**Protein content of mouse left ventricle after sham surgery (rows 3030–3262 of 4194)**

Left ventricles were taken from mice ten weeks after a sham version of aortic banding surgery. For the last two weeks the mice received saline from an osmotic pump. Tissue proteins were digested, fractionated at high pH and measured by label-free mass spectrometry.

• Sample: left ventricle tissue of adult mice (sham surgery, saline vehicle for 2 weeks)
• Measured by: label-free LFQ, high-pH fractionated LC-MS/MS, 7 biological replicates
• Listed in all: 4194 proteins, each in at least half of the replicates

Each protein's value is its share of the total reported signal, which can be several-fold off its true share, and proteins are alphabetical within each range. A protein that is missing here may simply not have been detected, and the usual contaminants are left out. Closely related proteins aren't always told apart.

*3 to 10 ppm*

| gene | description |
| --- | --- |
| Abhd5 | 1-acylglycerol-3-phosphate O-acyltransferase ABHD5 |
| Abr | Active breakpoint cluster region-related protein |
| Acap2 | Arf-GAP with coiled-coil, ANK repeat and PH domain-containing protein 2 |
| Acot8 | Acyl-coenzyme A thioesterase 8 |
| Adprs | ADP-ribosylhydrolase ARH3 |
| Aifm2 | Ferroptosis suppressor protein 1 |
| Akap8 | A-kinase anchor protein 8 |
| Ap1g1 | AP-1 complex subunit gamma-1 |
| Ap3m1 | AP-3 complex subunit mu-1 |
| Appl2 | DCC-interacting protein 13-beta |
| Arhgef6 | Rho guanine nucleotide exchange factor 6 |
| Arid1a | AT-rich interactive domain-containing protein 1A |
| Arl2 | ADP-ribosylation factor-like protein 2 |
| Arl6ip5 | PRA1 family protein 3 |
| Asap2 | Arf-GAP with SH3 domain, ANK repeat and PH domain-containing protein 2 |
| Atp11a | Phospholipid-transporting ATPase IH |
| Atp6v0a1 | V-type proton ATPase 116 kDa subunit a 1 |
| Bclaf1 | Bcl-2-associated transcription factor 1 |
| Bend5 | BEN domain-containing protein 5 |
| Bin1 | Myc box-dependent-interacting protein 1 |
| Bloc1s2 | Biogenesis of lysosome-related organelles complex 1 subunit 2 |
| Bloc1s3 | Biogenesis of lysosome-related organelles complex 1 subunit 3 |
| Capn7 | Calpain-7 |
| Cc2d1b | Coiled-coil and C2 domain-containing protein 1B |
| Cd38 | ADP-ribosyl cyclase/cyclic ADP-ribose hydrolase 1 |
| Cd5l | CD5 antigen-like |
| Cdk16 | Cyclin-dependent kinase 16 |
| Cend1 | Cell cycle exit and neuronal differentiation protein 1 |
| Cert1 | Ceramide transfer protein |
| Cfdp1 | Craniofacial development protein 1 |
| Chtop | Chromatin target of PRMT1 protein |
| Ciao1 | Probable cytosolic iron-sulfur protein assembly protein CIAO1 |
| Cmc4 | Cx9C motif-containing protein 4 |
| Cnot1 | CCR4-NOT transcription complex subunit 1 |
| Cnpy3 | Protein canopy homolog 3 |
| Colgalt1 | Procollagen galactosyltransferase 1 |
| Commd6 | COMM domain-containing protein 6 |
| Commd8 | COMM domain-containing protein 8 |
| Cops7b | COP9 signalosome complex subunit 7b |
| Crmp1 | Dihydropyrimidinase-related protein 1 |
| Cux1 | Protein CASP |
| Cyth1 | Cytohesin-1 |
| D8Ertd738e | Leydig cell tumor 10 kDa protein homolog |
| Ddx46 | Probable ATP-dependent RNA helicase DDX46 |
| Dnajc10 | DnaJ homolog subfamily C member 10 |
| Dock9 | Dedicator of cytokinesis protein 9 |
| Dr1 | Protein Dr1 |
| Drap1 | Dr1-associated corepressor |
| Dusp28 | Dual specificity phosphatase 28 |
| Efr3a | Protein EFR3 homolog A |
| Eif2b2 | Translation initiation factor eIF2B subunit beta |
| Eif4g3 | Eukaryotic translation initiation factor 4 gamma 3 |
| Enpep | Glutamyl aminopeptidase |
| Ewsr1 | RNA-binding protein EWS |
| Exog | Nuclease EXOG, mitochondrial |
| Fbxo22 | F-box only protein 22 |
| Fbxo30 | F-box only protein 30 |
| Fbxo6 | F-box only protein 6 |
| Fkbp7 | Peptidyl-prolyl cis-trans isomerase FKBP7 |
| Fmnl3 | Formin-like protein 3 |
| Fnbp1 | Formin-binding protein 1 |
| Fnta | Protein farnesyltransferase/geranylgeranyltransferase type-1 subunit alpha |
| Foxred1 | FAD-dependent oxidoreductase domain-containing protein 1 |
| Gaa | Lysosomal alpha-glucosidase |
| Gab1 | GRB2-associated-binding protein 1 |
| Gfus | GDP-L-fucose synthase |
| Gpx7 | Glutathione peroxidase 7 |
| Gtpbp3 | 5-taurinomethyluridine-[tRNA] synthase subunit GTPB3, mitochondrial |
| Hdac2 | Histone deacetylase 2 |
| Hdac6 | Protein deacetylase HDAC6 |
| Hip1r | Huntingtin-interacting protein 1-related protein |
| Hmgn2 | Non-histone chromosomal protein HMG-17 |
| Hook1 | Protein Hook homolog 1 |
| Ifi35 | Interferon-induced 35 kDa protein homolog |
| Ilf2 | Interleukin enhancer-binding factor 2 |
| Ipo4 | Importin-4 |
| Irf2bp2 | Interferon regulatory factor 2-binding protein 2 |
| Itgb3 | Integrin beta-3 |
| Itgb5 | Integrin beta-5 |
| Jph1 | Junctophilin-1 |
| Kcnj11 | ATP-sensitive inward rectifier potassium channel 11 |
| Kifbp | KIF-binding protein |
| Larp4 | La-related protein 4 |
| Lrrc1 | Leucine-rich repeat-containing protein 1 |
| Lrrc40 | Leucine-rich repeat-containing protein 40 |
| Lsm14a | Protein LSM14 homolog A |
| Lsm5 | U6 snRNA-associated Sm-like protein LSm5 |
| Ltf | Lactotransferrin |
| Lyn | Tyrosine-protein kinase Lyn |
| Lyz2 | Lysozyme C-2 |
| Mast2 | Microtubule-associated serine/threonine-protein kinase 2 |
| Mast4 | Microtubule-associated serine/threonine-protein kinase 4 |
| Mcf2l | Guanine nucleotide exchange factor DBS |
| Mcfd2 | Multiple coagulation factor deficiency protein 2 homolog |
| Mcrip2 | MAPK regulated corepressor interacting protein 2 |
| Metap1d | Methionine aminopeptidase 1D, mitochondrial |
| Mief2 | Mitochondrial dynamics protein MID49 |
| Mios | GATOR2 complex protein MIOS |
| Mknk1 | MAP kinase-interacting serine/threonine-protein kinase 1 |
| Mlec | Malectin |
| Mlst8 | Target of rapamycin complex subunit LST8 |
| Mmgt1 | ER membrane protein complex subunit 5 |
| Mospd1 | Motile sperm domain-containing protein 1 |
| Mpp7 | MAGUK p55 subfamily member 7 |
| Mul1 | Mitochondrial ubiquitin ligase activator of NFKB 1 |
| Myl12b | Myosin regulatory light chain 12B |
| Naa25 | N-alpha-acetyltransferase 25, NatB auxiliary subunit |
| Naa30 | N-alpha-acetyltransferase 30 |
| Nckap1 | Nck-associated protein 1 |
| Nde1 | Nuclear distribution protein nudE homolog 1 |
| Nedd4l | E3 ubiquitin-protein ligase NEDD4-like |
| Nelfb | Negative elongation factor B |
| Nfia | Nuclear factor 1 A-type |
| Nfib | Nuclear factor 1 B-type |
| Nfkb2 | Nuclear factor NF-kappa-B p100 subunit |
| Nherf1 | Na(+)/H(+) exchange regulatory cofactor NHE-RF1 |
| Nos3 | Nitric oxide synthase 3 |
| Nr3c1 | Glucocorticoid receptor |
| Nrbp1 | Nuclear receptor-binding protein |
| Nubp2 | Cytosolic Fe-S cluster assembly factor NUBP2 |
| Nudt4 | Diphosphoinositol polyphosphate phosphohydrolase 2 |
| Nup214 | Nuclear pore complex protein Nup214 |
| Nup98 | Nuclear pore complex protein Nup98-Nup96 |
| Oma1 | Metalloendopeptidase OMA1, mitochondrial |
| P01843 | Ig lambda-1 chain C region |
| Paip1 | Polyadenylate-binding protein-interacting protein 1 |
| Papss2 | Bifunctional 3'-phosphoadenosine 5'-phosphosulfate synthase 2 |
| Pck2 | Phosphoenolpyruvate carboxykinase [GTP], mitochondrial |
| Pde3a | cGMP-inhibited 3',5'-cyclic phosphodiesterase 3A |
| Pde4a | 3',5'-cyclic-AMP phosphodiesterase 4A |
| Pef1 | Peflin |
| Pet117 | Protein PET117 homolog, mitochondrial |
| Pex14 | Peroxisomal membrane protein PEX14 |
| Pex16 | Peroxisomal membrane protein PEX16 |
| Pfkfb1 | 6-phosphofructo-2-kinase/fructose-2,6-bisphosphatase 1 |
| Pggt1b | Geranylgeranyl transferase type-1 subunit beta |
| Pglyrp2 | N-acetylmuramoyl-L-alanine amidase |
| Pgs1 | CDP-diacylglycerol--glycerol-3-phosphate 3-phosphatidyltransferase, mitochondrial |
| Phf5a | PHD finger-like domain-containing protein 5A |
| Phkb | Phosphorylase b kinase regulatory subunit beta |
| Pin4 | Peptidyl-prolyl cis-trans isomerase NIMA-interacting 4 |
| Pir | Pirin |
| Plbd1 | Phospholipase B-like 1 |
| Plekhf1 | Pleckstrin homology domain-containing family F member 1 |
| Polb | DNA polymerase beta |
| Polr2b | DNA-directed RNA polymerase II subunit RPB2 |
| Pon1 | Serum paraoxonase/arylesterase 1 |
| Pon2 | Serum paraoxonase/arylesterase 2 |
| Ppfibp1 | Liprin-beta-1 |
| Ppip5k1 | Inositol hexakisphosphate and diphosphoinositol-pentakisphosphate kinase 1 |
| Ppp2r5c | Serine/threonine-protein phosphatase 2A 56 kDa regulatory subunit gamma isoform |
| Ppp3cb | Serine/threonine-protein phosphatase 2B catalytic subunit beta isoform |
| Prkag1 | 5'-AMP-activated protein kinase subunit gamma-1 |
| Prpsap2 | Phosphoribosyl pyrophosphate synthase-associated protein 2 |
| Prrc1 | Protein PRRC1 |
| Psmb8 | Proteasome subunit beta type-8 |
| Psme4 | Proteasome activator complex subunit 4 |
| Ptbp3 | Polypyrimidine tract-binding protein 3 |
| Ptges3l | Putative protein PTGES3L |
| Ptgis | Prostacyclin synthase |
| Ptp4a2 | Protein tyrosine phosphatase type IVA 2 |
| Pum1 | Pumilio homolog 1 |
| Pxdn | Peroxidasin homolog |
| Rab3il1 | Guanine nucleotide exchange factor for Rab-3A |
| Ralgapb | Ral GTPase-activating protein subunit beta |
| Rasgrp2 | RAS guanyl-releasing protein 2 |
| Rcc1 | Regulator of chromosome condensation |
| Rcn2 | Reticulocalbin-2 |
| Relch | RAB11-binding protein RELCH |
| Retreg1 | Reticulophagy regulator 1 |
| Rnf181 | E3 ubiquitin-protein ligase RNF181 |
| Rnf7 | RING-box protein 2 |
| RO60 | RNA-binding protein Ro60 |
| Rptor | Regulatory-associated protein of mTOR |
| Saraf | Store-operated calcium entry-associated regulatory factor |
| Scoc | Short coiled-coil protein |
| Scrib | Protein scribble homolog |
| Sdhc | Succinate dehydrogenase cytochrome b560 subunit, mitochondrial |
| Sec62 | Translocation protein SEC62 |
| Selenof | Selenoprotein F |
| Selenop | Selenoprotein P |
| Sephs2 | Selenide, water dikinase 2 |
| Septin5 | Septin-5 |
| Sf3b5 | Splicing factor 3B subunit 5 |
| Sfxn3 | Sideroflexin-3 |
| Sike1 | Suppressor of IKBKE 1 |
| Slc12a4 | Solute carrier family 12 member 4 |
| Slc3a2 | Amino acid transporter heavy chain SLC3A2 |
| Slfn5 | Schlafen family member 5 |
| Smpd1 | Sphingomyelin phosphodiesterase |
| Smpd2 | Sphingomyelin phosphodiesterase 2 |
| Smpdl3a | Cyclic GMP-AMP phosphodiesterase SMPDL3A |
| Smyd5 | Protein-lysine N-trimethyltransferase SMYD5 |
| Sparc | SPARC |
| Spryd7 | SPRY domain-containing protein 7 |
| Srrm1 | Serine/arginine repetitive matrix protein 1 |
| Stk10 | Serine/threonine-protein kinase 10 |
| Stk38l | Serine/threonine-protein kinase 38-like |
| Stx18 | Syntaxin-18 |
| Styxl2 | Serine/threonine/tyrosine-interacting-like protein 2 |
| Svil | Supervillin |
| Synj1 | Synaptojanin-1 |
| Tbc1d15 | TBC1 domain family member 15 |
| Tcp11l2 | T-complex protein 11-like protein 2 |
| Tdrd3 | Tudor domain-containing protein 3 |
| Tgfbi | Transforming growth factor-beta-induced protein ig-h3 |
| Thy1 | Thy-1 membrane glycoprotein |
| Timm23 | Mitochondrial import inner membrane translocase subunit Tim23 |
| Tmcc1 | Transmembrane and coiled-coil domains protein 1 |
| Tmed9 | Transmembrane emp24 domain-containing protein 9 |
| Tmx3 | Protein disulfide-isomerase TMX3 |
| Top3b | DNA topoisomerase 3-beta-1 |
| Trim3 | Tripartite motif-containing protein 3 |
| Trip12 | E3 ubiquitin-protein ligase TRIP12 |
| Trir | Telomerase RNA component interacting RNase |
| Txlna | Alpha-taxilin |
| Ube2i | SUMO-conjugating enzyme UBC9 |
| Uck1 | Uridine-cytidine kinase 1 |
| Ufsp2 | Ufm1-specific protease 2 |
| Umps | Uridine 5'-monophosphate synthase |
| Uqcc4 | Ubiquinol-cytochrome c reductase complex assembly factor 4 |
| Usp13 | Ubiquitin carboxyl-terminal hydrolase 13 |
| Usp38 | Ubiquitin carboxyl-terminal hydrolase 38 |
| Vps11 | Vacuolar protein sorting-associated protein 11 homolog |
| Vps13a | Intermembrane lipid transfer protein VPS13A |
| Vps26c | Vacuolar protein sorting-associated protein 26C |
| Vps33a | Vacuolar protein sorting-associated protein 33A |
| Vwa1 | von Willebrand factor A domain-containing protein 1 |
| Wasl | Actin nucleation-promoting factor WASL |
| Wdr45b | WD repeat domain phosphoinositide-interacting protein 3 |
| Xirp2 | Xin actin-binding repeat-containing protein 2 |
| Yif1b | Protein YIF1B |
| Zfr | Zinc finger RNA-binding protein |